Title: Rattus norvegicus Gps2 (G protein pathway suppressor 2) [F7EYK5]

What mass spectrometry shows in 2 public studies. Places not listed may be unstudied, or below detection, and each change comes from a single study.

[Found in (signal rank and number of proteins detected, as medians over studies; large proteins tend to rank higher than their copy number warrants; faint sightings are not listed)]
- INS-1E cells [#5000 of 10000 (1 study)]
- heart primordium [#4400 of 7200 (1 study)]
- primitive heart tube [#4800 of 7100 (1 study)]

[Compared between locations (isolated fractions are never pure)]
- cytoplasm vs total lysate — Rattus norvegicus INS-1E cells — 2.1x lower (n=3)